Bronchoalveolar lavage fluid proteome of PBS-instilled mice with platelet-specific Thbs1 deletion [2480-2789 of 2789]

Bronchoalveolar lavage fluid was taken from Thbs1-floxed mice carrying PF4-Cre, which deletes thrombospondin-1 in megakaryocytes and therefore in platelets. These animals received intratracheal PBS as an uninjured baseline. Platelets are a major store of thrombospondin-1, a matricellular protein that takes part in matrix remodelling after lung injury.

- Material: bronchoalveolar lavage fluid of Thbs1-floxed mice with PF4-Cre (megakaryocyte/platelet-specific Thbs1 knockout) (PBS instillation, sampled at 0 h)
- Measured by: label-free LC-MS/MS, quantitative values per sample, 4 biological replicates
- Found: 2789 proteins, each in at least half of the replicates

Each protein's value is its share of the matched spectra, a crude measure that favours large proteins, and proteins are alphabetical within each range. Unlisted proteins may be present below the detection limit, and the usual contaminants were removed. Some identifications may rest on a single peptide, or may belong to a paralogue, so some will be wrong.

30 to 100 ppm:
symbol	protein
Abracl	Costars family protein ABRACL
Acad8	Isobutyryl-CoA dehydrogenase, mitochondrial
Acy3	N-acyl-aromatic-L-amino acid amidohydrolase (carboxylate-forming)
Adnp	Activity-dependent neuroprotector homeobox protein
Aip	AH receptor-interacting protein
Alyref	THO complex subunit 4
Arfgap1	ADP-ribosylation factor GTPase-activating protein 1
Arhgap18	Rho GTPase-activating protein 18
Arhgap5	Rho GTPase-activating protein 5
Atg4b	Cysteine protease ATG4B
Axl	Tyrosine-protein kinase receptor UFO
Bccip	BRCA2 and CDKN1A-interacting protein
Bzw2	eIF5-mimic protein 1
Carm1	Histone-arginine methyltransferase CARM1
Ccdc25	Coiled-coil domain-containing protein 25
Ccdc40	Coiled-coil domain-containing protein 40
Ccdc43	Coiled-coil domain-containing protein 43
Ccdc88b	Coiled-coil domain-containing protein 88B
Cfap418	Cilia- and flagella-associated protein 418
Cfap52	Cilia- and flagella-associated protein 52
Chmp3	Charged multivesicular body protein 3
Cnp	2',3'-cyclic-nucleotide 3'-phosphodiesterase
Col6a2	Collagen alpha-2(VI) chain
Comp	Cartilage oligomeric matrix protein
Crat	Carnitine O-acetyltransferase
Dennd4c	DENN domain-containing protein 4C
Dmd	Dystrophin
Dmxl1	DmX-like protein 1
Dnah3	Dynein axonemal heavy chain 3
Dock10	Dedicator of cytokinesis protein 10
Dock5	Dedicator of cytokinesis protein 5
Dock8	Dedicator of cytokinesis protein 8
Dpcd	Protein DPCD
Dync2li1	Cytoplasmic dynein 2 light intermediate chain 1
Ebna1bp2	Probable rRNA-processing protein EBP2
Ebp	3-beta-hydroxysteroid-Delta(8),Delta(7)-isomerase
Elp2	Elongator complex protein 2
Enpp5	Ectonucleotide pyrophosphatase/phosphodiesterase family member 5
Ephb2	Ephrin type-B receptor 2
Esam	Endothelial cell-selective adhesion molecule
Evpl	Envoplakin
Exoc3	Exocyst complex component 3
Fbxo4	F-box only protein 4
Fkbp5	Peptidyl-prolyl cis-trans isomerase FKBP5
Gatd1	Glutamine amidotransferase-like class 1 domain-containing protein 1
Gm12695	Uncharacterized protein C1orf87 homolog
Hnrnpul2	Heterogeneous nuclear ribonucleoprotein U-like protein 2
Hspb8	Heat shock protein beta-8
Hspbap1	HSPB1-associated protein 1
Idi1	Isopentenyl-diphosphate Delta-isomerase 1
Ighv1-61	Ig heavy chain V region 3
Irak4	Interleukin-1 receptor-associated kinase 4
Kbtbd11	Kelch repeat and BTB domain-containing protein 11
Klc2	Kinesin light chain 2
Klk1b27	Kallikrein 1-related peptidase b27
Kpna2	Importin subunit alpha-1
Lamc1	Laminin subunit gamma-1
Lamtor3	Ragulator complex protein LAMTOR3
Lsm8	U6 snRNA-associated Sm-like protein LSm8
Man2b2	Epididymis-specific alpha-mannosidase
Mon2	Protein MON2 homolog
Mtmr2	Phosphatidylinositol-3,5-bisphosphate 3-phosphatase MTMR2
Myd88	Myeloid differentiation primary response protein MyD88
Nbea	Neurobeachin
Ndufa6	NADH dehydrogenase [ubiquinone] 1 alpha subcomplex subunit 6
Nid1	Nidogen-1
Nipbl	Nipped-B-like protein
Nme7	Nucleoside diphosphate kinase homolog 7
Nomo1	BOS complex subunit NOMO1
P01636	Ig kappa chain V-V region MOPC 149
P01724	Ig lambda-1 chain V regions MOPC 104E/RPC20/J558/S104
P04945	Ig kappa chain V-VI region NQ2-6.1
Papss1	Bifunctional 3'-phosphoadenosine 5'-phosphosulfate synthase 1
Pip4k2c	Phosphatidylinositol 5-phosphate 4-kinase type-2 gamma
Plscr3	Phospholipid scramblase 3
Plxnb1	Plexin-B1
Ppm1g	Protein phosphatase 1G
Ppp2r5e	Serine/threonine-protein phosphatase 2A 56 kDa regulatory subunit epsilon isoform
Prg4	Proteoglycan 4
Rab3gap2	Rab3 GTPase-activating protein non-catalytic subunit
Rabgef1	Rab5 GDP/GTP exchange factor
Ralb	Ras-related protein Ral-B
Rbck1	RanBP-type and C3HC4-type zinc finger-containing protein 1
Rilpl1	RILP-like protein 1
RTRAF	RNA transcription, translation and transport factor protein
Rufy3	Protein RUFY3
Samm50	Sorting and assembly machinery component 50 homolog
Selenow	Selenoprotein W
Sepsecs	O-phosphoseryl-tRNA(Sec) selenium transferase
Serpinh1	Serpin H1
Sestd1	SEC14 domain and spectrin repeat-containing protein 1
Setd7	Histone-lysine N-methyltransferase SETD7
Sgta	Small glutamine-rich tetratricopeptide repeat-containing protein alpha
Slc16a1	Monocarboxylate transporter 1
Smad4	Mothers against decapentaplegic homolog 4
Snrpa1	U2 small nuclear ribonucleoprotein A'
Spag6	Sperm-associated antigen 6
Sptlc2	Serine palmitoyltransferase 2
Ssbp1	Single-stranded DNA-binding protein, mitochondrial
Stub1	E3 ubiquitin-protein ligase CHIP
Supt16h	FACT complex subunit SPT16
Tapbp	Tapasin
Tbc1d9b	TBC1 domain family member 9B
Tmem102	Transmembrane protein 102
Tmod3	Tropomodulin-3
Traf3ip1	TRAF3-interacting protein 1
Trappc11	Trafficking protein particle complex subunit 11
Ttc39a	Tetratricopeptide repeat protein 39A
Ube2i	SUMO-conjugating enzyme UBC9
Ube2r2	Ubiquitin-conjugating enzyme E2 R2
Urb1	Nucleolar pre-ribosomal-associated protein 1
Utp6	U3 small nucleolar RNA-associated protein 6 homolog
Vamp8	Vesicle-associated membrane protein 8
Vps11	Vacuolar protein sorting-associated protein 11 homolog
Vps35l	VPS35 endosomal protein-sorting factor-like
Vps52	Vacuolar protein sorting-associated protein 52 homolog
Wdr54	WD repeat-containing protein 54
Wdr91	WD repeat-containing protein 91
Xpo5	Exportin-5
Zc3h15	Zinc finger CCCH domain-containing protein 15
Zfand6	AN1-type zinc finger protein 6
Znf280c	Zinc finger protein 280C

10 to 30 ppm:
gene	name
Acbd3	Golgi resident protein GCP60
Acot13	Acyl-coenzyme A thioesterase 13
Acot9	Acyl-coenzyme A thioesterase 9, mitochondrial
Acyp1	Acylphosphatase-1
Alox12	Polyunsaturated fatty acid lipoxygenase ALOX12
Alox5	Polyunsaturated fatty acid 5-lipoxygenase
Anks1a	Ankyrin repeat and SAM domain-containing protein 1A
Apaf1	Apoptotic protease-activating factor 1
Apip	Methylthioribulose-1-phosphate dehydratase
Apob	Apolipoprotein B-100
Arap1	Arf-GAP with Rho-GAP domain, ANK repeat and PH domain-containing protein 1
Arap3	Arf-GAP with Rho-GAP domain, ANK repeat and PH domain-containing protein 3
Arhgef12	Rho guanine nucleotide exchange factor 12
Arhgef28	Rho guanine nucleotide exchange factor 28
Armc1	Armadillo repeat-containing protein 1
Arpp19	cAMP-regulated phosphoprotein 19
Atg5	Autophagy protein 5
Atp13a1	Endoplasmic reticulum transmembrane helix translocase
Atrx	Transcriptional regulator ATRX
Atxn2	Ataxin-2
Aup1	Lipid droplet-regulating VLDL assembly factor AUP1
C2cd2l	Phospholipid transfer protein C2CD2L
Ca13	Carbonic anhydrase 13
Camp	Cathelicidin antimicrobial peptide
Ces2c	Acylcarnitine hydrolase
Chchd3	MICOS complex subunit Mic19
Clcc1	Chloride channel CLIC-like protein 1
Cog1	Conserved oligomeric Golgi complex subunit 1
Col3a1	Collagen alpha-1(III) chain
Cr1l	Complement component receptor 1-like protein
Crip1	Cysteine-rich protein 1
Cyth2	Cytohesin-2
Daam1	Disheveled-associated activator of morphogenesis 1
Dab2	Disabled homolog 2
Dip2a	Disco-interacting protein 2 homolog A
Dlg1	Disks large homolog 1
Dtx3l	E3 ubiquitin-protein ligase DTX3L
Dynlt3	Dynein light chain Tctex-type 3
Dynlt4	Dynein light chain Tctex-type 4
Eci2	Enoyl-CoA delta isomerase 2
Efl1	Elongation factor-like GTPase 1
Eif2b4	Translation initiation factor eIF2B subunit delta
Eif2d	Eukaryotic translation initiation factor 2D
Eif4g3	Eukaryotic translation initiation factor 4 gamma 3
Elmo3	Engulfment and cell motility protein 3
Elp3	Elongator complex protein 3
Entpd5	Ectonucleoside triphosphate diphosphohydrolase 5
Epb42	Protein 4.2
Ephb4	Ephrin type-B receptor 4
Esyt2	Extended synaptotagmin-2
Exoc2	Exocyst complex component 2
Exoc5	Exocyst complex component 5
Fbxl15	F-box/LRR-repeat protein 15
Fbxo22	F-box only protein 22
Fhod1	FH1/FH2 domain-containing protein 1
Fis1	Mitochondrial fission 1 protein
Gak	Cyclin-G-associated kinase
Gcdh	Glutaryl-CoA dehydrogenase, mitochondrial
Gcn1	Stalled ribosome sensor GCN1
Git1	ARF GTPase-activating protein GIT1
Gltp	Glycolipid transfer protein
Gnpda2	Glucosamine-6-phosphate deaminase 2
Gorasp2	Golgi reassembly-stacking protein 2
Gpx6	Glutathione peroxidase 6
Heatr5b	HEAT repeat-containing protein 5B
Hectd3	E3 ubiquitin-protein ligase HECTD3
Heg1	Protein HEG homolog 1
Hmgb3	High mobility group protein B3
Hopx	Homeodomain-only protein
Idh3g	Isocitrate dehydrogenase [NAD] subunit gamma 1, mitochondrial
Ifitm3	Interferon-induced transmembrane protein 3
Ift140	Intraflagellar transport protein 140 homolog
Igf2bp2	Insulin-like growth factor 2 mRNA-binding protein 2
Kazald1	Kazal-type serine protease inhibitor domain-containing protein 1
Kctd21	BTB/POZ domain-containing protein KCTD21
Lrrc40	Leucine-rich repeat-containing protein 40
Lsm4	U6 snRNA-associated Sm-like protein LSm4
Lsr	Lipolysis-stimulated lipoprotein receptor
Lzic	Protein LZIC
Map1s	Microtubule-associated protein 1S
Map2k4	Dual specificity mitogen-activated protein kinase kinase 4
Map3k2	Mitogen-activated protein kinase kinase kinase 2
Mark3	MAP/microtubule affinity-regulating kinase 3
Masp2	Mannan-binding lectin serine protease 2
Mdp1	Magnesium-dependent phosphatase 1
Mecr	Enoyl-[acyl-carrier-protein] reductase, mitochondrial
Mmp2	72 kDa type IV collagenase
Mms19	MMS19 nucleotide excision repair protein homolog
Mpp7	MAGUK p55 subfamily member 7
Msrb3	Methionine-R-sulfoxide reductase B3, mitochondrial
Myo1g	Unconventional myosin-Ig
Ncdn	Neurochondrin
Ncf2	Neutrophil cytosol factor 2
Ncstn	Nicastrin
Ndrg3	Protein NDRG3
Nop10	H/ACA ribonucleoprotein complex subunit 3
Nsd1	Histone-lysine N-methyltransferase, H3 lysine-36 specific
Nucb1	Nucleobindin-1
Nudt9	ADP-ribose pyrophosphatase, mitochondrial
Nup93	Nuclear pore complex protein Nup93
Nvl	Nuclear valosin-containing protein-like
Obp2a	Odorant-binding protein 2a
Oscp1	Protein OSCP1
Oxct1	Succinyl-CoA:3-ketoacid coenzyme A transferase 1, mitochondrial
Oxsm	3-oxoacyl-[acyl-carrier-protein] synthase, mitochondrial
P01629	Ig kappa chain V-II region 2S1.3
Pak4	Serine/threonine-protein kinase PAK 4
Pank2	Pantothenate kinase 2, mitochondrial
Parp12	Protein mono-ADP-ribosyltransferase PARP12
Parp9	Protein mono-ADP-ribosyltransferase PARP9
Pawr	PRKC apoptosis WT1 regulator protein
Pdlim3	PDZ and LIM domain protein 3
Pglyrp1	Peptidoglycan recognition protein 1
Phip	PH-interacting protein
Pi16	Peptidase inhibitor 16
Pi4ka	Phosphatidylinositol 4-kinase alpha
Pigs	GPI-anchor transamidase component PIGS
Pik3c3	Phosphatidylinositol 3-kinase catalytic subunit type 3
Pitrm1	Presequence protease, mitochondrial
Pld3	5'-3' exonuclease PLD3
Plekha1	Pleckstrin homology domain-containing family A member 1
Poldip3	Polymerase delta-interacting protein 3
Ppfibp2	Liprin-beta-2
Prelp	Prolargin
Prex1	Phosphatidylinositol 3,4,5-trisphosphate-dependent Rac exchanger 1 protein
Prkg1	cGMP-dependent protein kinase 1
Prpf19	Pre-mRNA-processing factor 19
Psph	Phosphoserine phosphatase
Pten	Phosphatidylinositol 3,4,5-trisphosphate 3-phosphatase and dual-specificity protein phosphatase PTEN
Ptgs1	Prostaglandin G/H synthase 1
Rab11fip1	Rab11 family-interacting protein 1
Rab9a	Ras-related protein Rab-9A
Rin2	Ras and Rab interactor 2
Ripk2	Receptor-interacting serine/threonine-protein kinase 2
Rnf31	E3 ubiquitin-protein ligase RNF31
RO60	RNA-binding protein Ro60
Rpl36	Large ribosomal subunit protein eL36
Saxo2	Stabilizer of axonemal microtubules 2
Scyl2	SCY1-like protein 2
Sde2	Splicing regulator SDE2
Sdf2l1	Stromal cell-derived factor 2-like protein 1
Sec24a	Protein transport protein Sec24A
Septin10	Septin-10
Serpinb5	Serpin B5
Shmt2	Serine hydroxymethyltransferase, mitochondrial
Skic8	Superkiller complex protein 8
Slc27a4	Long-chain fatty acid transport protein 4
Smpdl3a	Cyclic GMP-AMP phosphodiesterase SMPDL3A
Snx30	Sorting nexin-30
sp.CAS2.BOVIN.	
Srpra	Signal recognition particle receptor subunit alpha
Ssr4	Translocon-associated protein subunit delta
Stt3b	Dolichyl-diphosphooligosaccharide--protein glycosyltransferase subunit STT3B
Stx3	Syntaxin-3
Stx4	Syntaxin-4
Sult1a1	Sulfotransferase 1A1
Szrd1	SUZ RNA-binding domain-containing
Taco1	Translational activator of cytochrome c oxidase 1
Tbc1d13	TBC1 domain family member 13
Tbce	Tubulin-specific chaperone E
Tbl2	Transducin beta-like protein 2
Tgoln1	Trans-Golgi network integral membrane protein 1
Thbs1	Thrombospondin-1
Tial1	Nucleolysin TIAR
Timp2	Metalloproteinase inhibitor 2
Timp3	Metalloproteinase inhibitor 3
Tmc4	Voltage-gated chloride channel TMC4
Trem2	Triggering receptor expressed on myeloid cells 2
Trpv2	Transient receptor potential cation channel subfamily V member 2
Ttl	Tubulin--tyrosine ligase
Tut7	Terminal uridylyltransferase 7
U2af2	Splicing factor U2AF 65 kDa subunit
Ubr1	E3 ubiquitin-protein ligase UBR1
Ubr2	E3 ubiquitin-protein ligase UBR2
Uqcrq	Cytochrome b-c1 complex subunit 8
Uros	Uroporphyrinogen-III synthase
Usp7	Ubiquitin carboxyl-terminal hydrolase 7
Uvrag	UV radiation resistance-associated protein
Vav2	Guanine nucleotide exchange factor VAV2
Vps29	Vacuolar protein sorting-associated protein 29
Vps45	Vacuolar protein sorting-associated protein 45
Wdr11	WD repeat-containing protein 11
Wdr19	WD repeat-containing protein 19
Wdr43	WD repeat-containing protein 43
Wdr44	WD repeat-containing protein 44
Wdsub1	WD repeat, SAM and U-box domain-containing protein 1
Wipf3	WAS/WASL-interacting protein family member 3
Zfand2b	AN1-type zinc finger protein 2B